Cathepsin S (Ctss) in Mus musculus

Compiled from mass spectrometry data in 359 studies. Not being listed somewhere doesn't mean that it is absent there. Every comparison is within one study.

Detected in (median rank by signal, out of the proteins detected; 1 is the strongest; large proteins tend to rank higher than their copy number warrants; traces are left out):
macrophages: no. 22 of 5500 (2 studies, 22 to 23)
bone marrow-derived macrophages (Mus musculus with Mycobacterium avium): no. 36 of 2100 (1 study)
alveolar macrophages: no. 53 of 4000 (1 study)
Hoxb8-derived macrophages: no. 55 of 4300 (1 study)
bone marrow-derived dendritic cells: no. 53 of 2900 (2 studies, 52 to 54)
liver-recruited macrophages: no. 85 of 4600 (1 study)
bone marrow-derived dendritic cells (Mus musculus with Murine coronavirus): no. 66 of 2600 (1 study)
splenic red pulp macrophages: no. 120 of 6400 (1 study)
bone marrow-derived macrophages: no. 93 of 3600 (13 studies, middle half 45 to 180)
cultured microglia: no. 140 of 7000 (1 study)
IMG microglial cells: no. 210 of 7700 (2 studies, 190 to 220)
peritoneal macrophages: no. 220 of 6800 (1 study)
cerebrospinal fluid: no. 92 of 1100 (7 studies, 43 to 370)
J774A.1 cells: no. 260 of 5900 (1 study)
spinal cord macrophages: no. 370 of 8400 (1 study)
microglia: no. 310 of 5600 (10 studies, middle half 180 to 480)
gonadal white adipocytes: no. 450 of 7600 (1 study)
immortalized bone marrow-derived macrophages: no. 370 of 4400 (5 studies, 190 to 1300)
bronchoalveolar lavage fluid: no. 180 of 1100 (3 studies, 91 to 180)
RAW264.7 cells (Mus musculus with Streptococcus suis): no. 320 of 2800 (1 study)
RAW264.7 cells: no. 380 of 3800 (6 studies, 38 to 940)
brain interstitial fluid: no. 140 of 510 (1 study)
pancreatic ductal adenocarcinoma xenograft (Homo sapiens with Mus musculus): no. 340 of 2800 (1 study)
ascites: no. 250 of 1500 (2 studies, 220 to 280)
MutuDC cells: no. 550 of 6400 (1 study)
blood myeloid cells: no. 570 of 6000 (1 study)
intestinal epithelial cells: no. 630 of 7300 (1 study)
γδT17 cells: no. 580 of 6100 (1 study)
bone marrow monocytes: no. 510 of 4100 (1 study)
peritoneal exudate cells: no. 600 of 4700 (1 study)
marginal zone B cells: no. 620 of 4900 (1 study)
splenic marginal zone B cells: no. 620 of 4900 (1 study)
N9 microglia: no. 720 of 6300 (1 study)
immortalized macrophages: no. 660 of 4900 (1 study)
cortical GFP-negative cells: no. 670 of 3900 (2 studies, 310 to 1000)
lineage-negative bone marrow cells: no. 710 of 4000 (1 study)
blood plasma: no. 330 of 830 (9 studies, middle half 220 to 370)
feces (microbial community with Mus musculus): no. 260 of 530 (2 studies, 140 to 390)
hepatocellular carcinoma tumor: no. 400 of 1100 (1 study)
back skin dermis: no. 540 of 1900 (1 study)
intestinal dendritic cells: no. 300 of 580 (1 study)
blood serum: no. 380 of 840 (3 studies, 240 to 440)
preosteoclasts: no. 1000 of 5600 (1 study)
AML cells: no. 1000 of 5600 (1 study)
B cells: no. 1100 of 6000 (3 studies, 820 to 2700)
small intestine epithelium: no. 910 of 4200 (2 studies, 820 to 1000)
BMA3.1A7 cells: no. 1000 of 5500 (1 study)
monocytic MDSCs: no. 640 of 1900 (1 study)
osteoclasts: no. 880 of 3400 (1 study)
dorsal root ganglion macrophages: no. 650 of 1900 (1 study)
urine: no. 550 of 1300 (2 studies, 270 to 820)
activated B cells: no. 1300 of 7800 (2 studies, 690 to 2000)
colon epithelial cells: no. 1200 of 5800 (4 studies, 800 to 2300)
thymus: no. 1400 of 7800 (3 studies, 690 to 2000)
bone marrow: no. 1200 of 6200 (3 studies, 1100 to 3700)
BV-2 cells: no. 1200 of 6000 (5 studies, 770 to 3100)
spleen: no. 1300 of 6300 (12 studies, middle half 560 to 1900)
subcutaneous white adipose tissue: no. 1300 of 6100 (3 studies, 970 to 4100)
cecum: no. 1100 of 4200 (1 study)
spleen B cells: no. 1400 of 5900 (2 studies, 1200 to 1500)
neuroblastoma tumor: no. 1600 of 8200 (2 studies, 960 to 2200)
intestine: no. 1500 of 7600 (3 studies, 960 to 1600)
colon epithelium (Mus musculus with Citrobacter rodentium): no. 1400 of 6300 (1 study)
CD4+ T cells: no. 1400 of 6100 (9 studies, middle half 1300 to 1600)
lung neutrophils: no. 1100 of 4000 (2 studies, 520 to 1800)
cortex: no. 1500 of 6700 (1 study)
ear dermis: no. 840 of 2000 (1 study)
visceral adipose tissue: no. 1500 of 6300 (2 studies, 1200 to 1800)
jejunum: no. 1400 of 5400 (3 studies, 400 to 1600)
forebrain: no. 1700 of 7600 (1 study)
forearm bone: no. 1600 of 6400 (1 study)
cecal contents (microbial community with Mus musculus): no. 840 of 1800 (1 study)
lung tumor: no. 1400 of 5000 (2 studies, 1200 to 1600)
bloodstream-form parasites (Trypanosoma brucei brucei with Mus musculus): no. 1400 of 5300 (1 study)
spleen T cells: no. 1200 of 3300 (1 study)
liver sinusoidal endothelial cells: no. 1600 of 6500 (1 study)
colon: no. 1300 of 3900 (9 studies, middle half 1300 to 1500)
calvaria: no. 1400 of 4600 (1 study)
epididymal white adipose tissue: no. 1600 of 5500 (4 studies, 690 to 1800)
lung: no. 1600 of 5800 (17 studies, middle half 1200 to 2600)
pelvis: no. 1700 of 6100 (1 study)
activated T cells: no. 1100 of 2300 (1 study)
inhibitory forebrain neurons: no. 1400 of 3800 (1 study)
astrocytes: no. 1900 of 6800 (2 studies, 630 to 3200)
colon enterocytes: no. 920 of 1500 (1 study)
subcutaneous adipose tissue: no. 1900 of 6200 (2 studies, 710 to 3100)
pulmonary artery smooth muscle cells: no. 1100 of 2200 (1 study)
liver endothelial cells: no. 1600 of 4100 (1 study)
ovary: no. 1900 of 5900 (1 study)
femur: no. 1900 of 6200 (1 study)
synovial fluid: no. 1100 of 2000 (1 study)
T-cell blasts: no. 1600 of 4100 (1 study)
small intestine: no. 2200 of 6900 (1 study)
kidney: no. 2200 of 6600 (9 studies, middle half 1700 to 3100)
aortic arch: no. 1100 of 1700 (1 study)
liver: no. 2000 of 5300 (61 studies, middle half 1500 to 2600)
T cells: no. 2200 of 6100 (3 studies, 740 to 4400)
sciatic nerve: no. 2300 of 6400 (5 studies, 500 to 4900)
paw skin: no. 2400 of 6900 (2 studies)
ileum: no. 2200 of 6100 (1 study)
cytotoxic T cells: no. 2400 of 6700 (4 studies, 1900 to 3500)
bone marrow inflammatory monocytes: no. 2400 of 6700 (1 study)
hepatocytes: no. 2200 of 5300 (2 studies, 2100 to 2300)
naive CD8+ T cells: no. 2100 of 4700 (2 studies, 1800 to 2400)
naive CD4+ T cells: no. 1900 of 3800 (3 studies, 1400 to 1900)
distal colon: no. 2400 of 6000 (1 study)
CD8+ T cells: no. 2600 of 6700 (11 studies, middle half 1700 to 3200)
lymph node T cells: no. 2600 of 7000 (1 study)
prefrontal cortex: no. 2500 of 6200 (3 studies, 2500 to 4000)
induced regulatory T cells: no. 2000 of 3800 (1 study)
tendon: no. 1900 of 3600 (1 study)
colon (Mus musculus with Citrobacter rodentium): no. 2300 of 4700 (1 study)
bone marrow neutrophils: no. 2000 of 3700 (2 studies, 1900 to 2200)
skin: no. 1700 of 2700 (3 studies, 1400 to 5300)
peritoneal mast cells: no. 2300 of 4700 (1 study)
diaphragm: no. 2700 of 6100 (1 study)
hematopoietic progenitor cells: no. 2900 of 6600 (1 study)
cortical astrocytes: no. 2900 of 6500 (1 study)
intestinal crypts: no. 2300 of 4100 (1 study)
pancreatic islets: no. 3100 of 7000 (2 studies, 2900 to 3200)
proximal colon: no. 2800 of 5900 (1 study)
brown adipose tissue: no. 2900 of 6000 (4 studies, 2200 to 3400)
kidney tubules: no. 3200 of 6600 (1 study)
pancreas: no. 3400 of 7400 (2 studies, 3100 to 3800)
hippocampus: no. 3400 of 6700 (9 studies, middle half 2400 to 3700)
brain: no. 3300 of 6600 (11 studies, middle half 2300 to 4200)
bone marrow pro/pre-B cells: no. 2700 of 4200 (1 study)
sublingual gland: no. 2600 of 3900 (1 study)
heart: no. 3100 of 5100 (4 studies, 1500 to 4000)
cerebral cortex: no. 3800 of 7700 (2 studies, 2700 to 4800)
natural killer cells: no. 3000 of 4600 (1 study)
thoracic aorta: no. 3900 of 7900 (1 study)
stomach: no. 4100 of 8000 (2 studies, 3800 to 4400)
aorta: no. 3200 of 4800 (1 study)
large intestine: no. 4000 of 7300 (1 study)
adipose tissue: no. 3900 of 6500 (1 study)
Th17 cells: no. 3900 of 6000 (1 study)
brain endothelial cells: no. 4300 of 7200 (1 study)
Th2 cells: no. 4300 of 7100 (1 study)
dorsal root ganglion: no. 5200 of 8800 (2 studies, 4700 to 5600)
thalamus: no. 5300 of 8800 (1 study)
hippocampal graft (Homo sapiens with Mus musculus): no. 4900 of 7600 (1 study)
kidney glomerulus: no. 5700 of 8800 (1 study)

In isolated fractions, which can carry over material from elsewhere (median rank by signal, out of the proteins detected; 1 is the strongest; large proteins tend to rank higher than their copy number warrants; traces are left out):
bone marrow-derived macrophages, extracellular vesicles: no. 6 of 830 (1 study)
gonadal white adipocytes, culture medium: no. 62 of 6900 (1 study)
RAW264.7 cells, culture medium: no. 54 of 680 (1 study)
bone marrow-derived macrophages, phagosomes: no. 110 of 2100 (1 study)
feces, extracellular proteins (Mus musculus with microbial community): no. 72 of 370 (1 study)
spleen macrophages, culture medium: no. 75 of 280 (1 study)
bone marrow-derived macrophages, culture medium: no. 170 of 1200 (1 study)
reprogrammed hepatocytes, culture medium: no. 210 of 1700 (1 study)
RAW264.7 cells, extracellular vesicles: no. 160 of 930 (1 study)
splenic dendritic cells, intracellular compartment: no. 220 of 1500 (1 study)
bone marrow-derived dendritic cells, phagosomes: no. 300 of 2300 (1 study)
bone marrow, cytoplasm: no. 750 of 7300 (1 study)
RAW264.7 cells, phagosomes: no. 460 of 2800 (1 study)
bone marrow, membranes: no. 840 of 8500 (1 study)
brain microvessels, microvascular fragments: no. 1300 of 9100 (1 study)
J774 macrophages, light membranes: no. 890 of 3100 (1 study)
astrocytes, culture medium: no. 980 of 3400 (1 study)
liver, cytoplasm: no. 1900 of 6600 (1 study)

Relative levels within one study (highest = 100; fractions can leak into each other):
lung 100, spleen 13, thymus 2
cultured microglia 100, microglia 46, BV-2 cells 12
sciatic nerve 100, paw skin 83, dorsal root ganglion 30, dorsal spinal cord 21

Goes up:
aorta arch of adult male Ldlr-/- mice | high-fat diet vs normal chow diet | 25× (n=5)
aorta of Ldlr-deficient mice | high-fat diet vs regular chow diet, 6 months | quantified only in HFD 6 months (n=4)
B cells purified from lymph nodes of adult C57BL/6 mice | anti-CD40 (40 h) vs naive | 2× (n=3)
blood plasma of C57BL/6 (Black) mice | 5 days after Trypanosoma brucei brucei infection vs before infection, in control Black mice | 4.1× (n=4)
blood plasma of haptoglobin-knockout mice | 5 days after Trypanosoma brucei brucei infection vs before infection, in haptoglobin-knockout mice | 4.6× (n=4)
blood plasma of C57BL/6 (Black) mice | 12 days after Trypanosoma brucei brucei infection vs before infection, in control Black mice | 17× (n=3)
blood plasma of haptoglobin-knockout mice | 12 days after Trypanosoma brucei brucei infection vs before infection, in haptoglobin-knockout mice | 12× (n=3)
FACS-sorted blood progenitor cells from mice | GATA-2 -77 enhancer mutant vs wild type | 3.2× (n=3)
TCA/acetone-precipitated serum of adult male DBA/2 mice | malaria-associated ARDS at 7 days post-infection vs uninfected control | 9.5× (n=4)
TCA/acetone-precipitated serum of adult male DBA/2 mice | malaria-associated ARDS at 9 days post-infection vs uninfected control | 8.3× (n=4)
blood serum of adult male C57BL/6JCrl mice | adenine-induced chronic kidney disease vs control diet, both vehicle-treated | 1.8× (n=5)
serum of mice | H. pylori gavage (4 weeks) vs water gavage | 2.9× (n=6)
cytoplasmic fraction of bone marrow cells from INR leukemic mice co-cultured with bone marrow endothelial cells | Compound 27 Elovl1 inhibitor (5 days) vs vehicle | 2.1× (n=3)
membrane fraction of bone marrow cells from INR leukemic mice co-cultured with bone marrow endothelial cells | Compound 27 Elovl1 inhibitor (7 days) vs vehicle | 3.2× (n=3)
conditioned medium (secretome) of cultured wild-type mouse bone marrow-derived macrophages | M1 polarisation vs M0, wild-type macrophages | 2.5× (n=4)
conditioned medium (secretome) of cultured c-Rel knockout mouse bone marrow-derived macrophages | M1 polarisation vs M0, c-Rel knockout macrophages | 2.3× (n=4)
neutrophil extracellular traps released by mouse bone marrow neutrophils | LPS vs unstimulated | 1.5× (n=3)
sorted CD45-intermediate B220-intermediate IgM-negative pro- and pre-B cell precursors from bone marrow of mice | leukemia with heterozygous mutant IL7R vs control pro/pre-B cells | 1.6× (n=3)
brains of adult mice | LPS vs vehicle | 1.9× (n=5)
brain of C57BL/6J mice | 4 weeks vs 1 week of age | 2.3× (n=9)
brown adipose tissue of adult mice | germline Ucp1 knockout vs wild type | 1.8× (n=8)
interscapular brown adipose tissue of mice | high-fat diet vs normal chow diet | 2.6× (n=4)
cecum of adult female C57BL/6J mice | germ-free vs conventional microbiota | 1.8× (n=7)
cerebrospinal fluid of old mice | APPPS1 transgenic vs non-transgenic | 1.8× (n=8)
cerebrospinal fluid of mice | A30P alpha-synuclein transgenic vs wild type, at 18 months of age | 1.5× (n=6)
cerebrospinal fluid of mice | 18 months vs 3 months of age, A30P transgenic | 2.1× (n=6)
distal colon of mice | treated vs untreated | 1.8× (n=8)
L3-5 dorsal root ganglia of 4-week-old male mice | spared nerve injury vs sham, 10 days after surgery | 1.5× (n=6)
epididymal visceral white adipose tissue of mice | 8 weeks high-fat diet vs 8 weeks regular chow | 19× (n=5)
epididymal visceral white adipose tissue of mice | 4 weeks high-fat diet then 4 weeks chow vs 8 weeks regular chow | 27× (n=5)
forepaws of mice | RDEB vs wild type, 3-4 weeks old | quantified only in RDEB 4 wk (n=3)
forepaws of mice | RDEB vs wild type, 10 weeks old | 12× (n=3)
medium conditioned for 24 h by gonadal white adipose tissue adipocytes from high-fat-diet-fed mice | medium from Atg7 knockout adipocytes vs medium from wild type adipocytes, both on high-fat diet | 2.2× (n=4)
hippocampus of female mice | Tg-SwDI vs wild type, both placebo treated | 1.7× (n=4)
mini-gut organoids grown from mouse Lgr5+ intestinal stem cells in Matrigel | differentiated enterocyte-like state (Wnt inhibition with IWP-2) vs crypt-like state (Wnt stimulation with CHIR99021) | 3.6× (n=3)
mini-gut organoids grown in Matrigel from mouse Lgr5+ intestinal stem cells | differentiated (Wnt inhibition, IWP-2) vs crypt-like (Wnt stimulation, CHIR99021) | 3.6× (n=3)
J774.2 mouse macrophage cells | Mycobacterium tuberculosis infection (MOI 5, 24 h) vs uninfected | 2× (n=3)
kidney of adult mice | unilateral ureteral obstruction vs sham operation | quantified only in UUO (n=5)
kidney of mice with hepatocyte-specific Uox deletion and control mice | liver-specific Uox knockout vs control | 2× (n=6)
leukemia stem cell-enriched GFP+Kit+ bone marrow cells from mice transplanted with LSK cells transduced with an oncogene | AML1-ETO-driven vs MLL-AF9-driven leukemia | 25× (n=4)
Lin-negative leukemia stem cells sorted from spleens of leukemic mice | Slc6a6 (TauT) knockout vs wild type | 6.6× (n=5)
liver of mice | CDAHFD vs regular chow | 3.3× (n=6)
liver of male C57BL/6 mice | CCl4 vs olive oil control | 1.9× (n=3)
livers of adult female mice after 24 h fasting | hepatocyte Tsc1 knockout with RagA GTP vs wild type | 1.8× (n=4)
liver of mice | advanced NASH (fibrotic) vs normal | 2.1× (n=8)
liver of adult mice fed a high-fat, high-fructose, high-cholesterol (HFFC) diet | arachidonic acid-rich ARASCO oil diet vs standard HFFC diet, in Faah S268D knock-in mice | 2× (n=7)
cytoplasmic fraction of livers from 3-month-old C57BL/6 mice | hepatocyte-specific Atg7 knockout vs control | 3.5×
liver of adult male mice | fast food-mimicking diet vs low-fat diet, both at 22 °C for 24 weeks | 1.7× (n=6)
lungs of adult mice with doxycycline-inducible Nedd4-2 deletion in lung epithelial cells and littermate controls | Nedd4-2 conditional knockout vs control, both on vehicle food | 1.9× (n=8)
lung tissue of mice | bleomycin-induced fibrosis at day 28 vs healthy day 0 | 5.1× (n=4)
lung tissue of mice | bleomycin vs saline, in Vcan heterozygous mice | 30× (n=3)
lung of adult C57BL/6J mice | bleomycin (21 days) vs PBS, in wild type | 1.8× (n=3)
extracellular vesicles from mouse macrophage cultures | Ba-EVs (periodontitis model) vs control EVs | 1.5× (n=3)
pancreas of mice | cerulein-induced acute pancreatitis vs sham | 3.6× (n=6)
pancreatic islets of female mice | beta-cell Vps41 knockout vs floxed control | 2.2× (n=3)
proximal colon of mice | treated vs untreated | 1.7× (n=8)
right ventricle of mice | Pkp2 conditional knockout vs control | 7.2× (n=5)
sciatic nerve of C57BL/6J mice | 14-week-old vs 4-week-old females | 1.9× (n=3)
sciatic nerve of 4-week-old male mice | spared nerve injury vs sham surgery, 14 days after | 2.2× (n=6)
back skin of adult mice | imiquimod with vehicle gel vs vehicle gel only | 2.6× (n=6)
spleen of C57BL/6J mice | 4 weeks vs 1 week of age | 2.9× (n=10)
superior mesenteric artery of 14-week-old mice | smooth muscle-specific LRP1 knockout vs wild type | quantified only in LRP1 knockout (n=4)
testis of 11-month-old male mice | human aromatase overexpression (AROM+) vs wild type | 51× (n=3)
24 h urine collections from adult LRP2(fl/fl);apoE-Cre mice | proximal tubule megalin deletion vs Cre-negative control, before cardiac arrest and CPR | 8.8× (n=2)
visceral white adipose tissue of adult male C57BL/6 mice | high-fat diet vs control diet | 3× (n=6)

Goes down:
primary B cells from mouse lymph nodes | activated vs naive | 1.7× (n=3)
splenic CD23+ B cells from mice, purified and stimulated in vitro | TLR9 ligand added vs none, in wild-type B cells stimulated with anti-IgM and anti-CD40 | 1.6× (n=4)
splenic CD23+ B cells from mice, purified and stimulated in vitro | TLR9 ligand added vs none, in Rock1 knockout B cells stimulated with anti-IgM and anti-CD40 | 1.5× (n=4)
B cells purified from lymph nodes of adult C57BL/6 mice | anti-IgM + anti-CD40 + IL-4 (40 h) vs naive | 1.6× (n=3)
B cells purified from lymph nodes of adult C57BL/6 mice | anti-IgM + IL-4 (40 h) vs naive | 2× (n=3)
bronchoalveolar lavage fluid of mice | LPS (48 h) vs unchallenged, mannose receptor knockout mice | 1.7×
primary CD4+ T cells from mice transduced with a Foxk1 vector vs primary CD4+ T cells from mice transduced with an empty vector | FOXK1 overexpression vs empty vector, non-stimulated | 1.5× (n=4)
primary CD4+ T cells from mice transduced with a Foxk1 vector vs primary CD4+ T cells from mice transduced with an empty vector | FOXK1 overexpression vs empty vector, both activated with CD3/CD28 for 24 h | 1.5× (n=4)
primary CD4+ T cells from mice transduced with a Foxk1 vector vs primary CD4+ T cells from mice transduced with an empty vector | FOXK1 overexpression vs empty vector, both activated with CD3/CD28 for 48 h | 2.1× (n=4)
CD8+ T cells from wild-type mice | CD3/CD28 stimulation for 48 h vs not stimulated, Foxk1 knockout | 2.5× (n=4)
cerebrospinal fluid of 3-month-old C57BL/6J mice | pexidartinib (PLX3397) microglia depletion vs untreated control | 26× (n=9)
EpCAM+ colonic epithelial cells sorted from distal colon of C57BL/6 mice | wild-type C. rodentium-attached cells (6 dpi) vs uninfected | 2.6× (n=3)
EpCAM+ colonic epithelial cells sorted from distal colon of C57BL/6 mice | CRM12 C. rodentium-attached cells (6 dpi) vs uninfected | 1.9× (n=3)
astrocytes cultured from postnatal cerebral cortex of C57BL/6J mice | EGF + bFGF vs bFGF alone (10-day culture) | 2.8× (n=4)
Hoxb8-derived mouse macrophages | Borcs7 knockout vs vector control | 1.6× (n=8)
immortalized adult-derived mouse microglial (IMG) cells | LPS (24 h) vs untreated, in wild type cells | 1.5× (n=3)
immortalized adult-derived mouse microglial (IMG) cells | LPS (24 h) vs untreated, in Kdm5b knockout cells | 1.6× (n=3)
immortalized mouse macrophages (wild type) | LPS (6 h) vs untreated | 2× (n=3)
immortalized mouse macrophages (wild type) | LPS (24 h) vs untreated | 2× (n=3)
immortalized mouse macrophages with CRISPR MARCKS knockout | LPS (24 h) vs untreated, in MARCKS knockout cells | 1.9× (n=3)
intestinal epithelial cells isolated from the colon of mice | wild-type Citrobacter rodentium infection vs uninfected | 1.6× (n=2)
liver of male C57BL/6 mice | NPLC0393 vs no NPLC0393, both with CCl4 | 1.4× (n=3)
ultrapure mitochondria isolated from liver of adult male C57BL/6N mice on a chow diet | IMT vs vehicle, both on a chow diet | 3.2× (n=3)
liver of female Lal-/- (lysosomal acid lipase-deficient) mice | lanifibranor (30 mg/kg, 21 days) vs vehicle | 2.1× (n=4)
lungs of adult mice with doxycycline-inducible Nedd4-2 deletion in lung epithelial cells and littermate controls | pirfenidone vs vehicle in Nedd4-2 conditional knockout mice | 1.9× (n=8)
purified monocytic myeloid-derived suppressor cells differentiated ex vivo from bone marrow of C57BL/6 mice vs ex vivo differentiated bone marrow-derived myeloid cells of C57BL/6 mice cultured in B16F0-MCSF conditioned medium | monocytic MDSC vs TAM | 7.6× (n=3)
MutuDC dendritic cell line from mouse | CpG vs mock | 1.7× (n=3)
naive CD4+ T cells purified from spleens of mice | 24 h activation with anti-CD3/CD28 vs resting, young mice | 1.9× (n=3)
primary hepatocytes isolated from liver of adult male C57BL/6NTac mice and 2D-cultured vs liver of adult male C57BL/6NTac mice | 24 h 2D culture of primary hepatocytes vs whole liver | 19× (n=8)
mouse RAW264.7 macrophage cell line | IFN-γ and LPS (24 h) vs untreated | 2.6× (n=3, technical repeats)
serum-free culture medium (secretome) of mouse RAW264.7 macrophages | repeated LPS stimulation (LPS-tolerant) vs single LPS stimulation | 2.3× (n=4)
subcutaneous white adipose tissue of male C57BL/6J mice | cold (5 °C) vs thermoneutral (30 °C), 3 weeks | 1.9× (n=5)

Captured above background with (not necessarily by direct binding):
phagosome lumen proximity-labeling pull-downs from immortalized mouse bone marrow-derived macrophages | HRP-coated E. coli phagosome labeling vs unlabeled E. coli control | 8.7× (n=3)
lysosome immunoprecipitates from liver of adult mice | LysoTag (L+) lysosome IP vs control (L-) IP | 54× (n=3)
streptavidin pull-downs from mouse MuTuDC dendritic cells expressing TurboID-IRAP | biotin added vs no biotin, after yeast cell uptake | quantified only in with biotin (n=4)

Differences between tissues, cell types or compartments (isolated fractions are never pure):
Mus musculus bone marrow monocytes | CD11b-high vs CD11b-low precursors, both from control mice | 1.9× higher (n=4)
Mus musculus | GFP-positive interneurons vs GFP-negative cells, both from sham mice | 13× lower (n=6)
Mus musculus | cTECs vs mTECs | 3.9× lower (n=3)
Mus musculus | distal vs proximal colon epithelium | 2.3× higher (n=4)
Mus musculus | Lgr5-high cells vs Lgr5-low cells | 2× lower (n=12)
Mus musculus | sorted mast cells vs total peritoneal exudate cells | 3.6× lower (n=6)
Mus musculus | pDC vs cDC2 | 1.6× higher (n=4)
Mus musculus T-cell blasts | TIS vs parental cell lysate | 3.4× lower (n=3)
Mus musculus T-cell blasts | exosomes vs parental cell lysate | 15× lower (n=3)
Mus musculus T-cell blasts | TIS vs parental cell lysate | 4.9× lower (n=3)
Mus musculus T-cell blasts | exosomes vs parental cell lysate | 2.3× lower (n=3)
Mus musculus T-cell blasts | CD8+ vs CD4+ T-cell blast lysate | 1.8× lower (n=3)
Mus musculus | thymus vs spleen | 8.3× lower (n=3)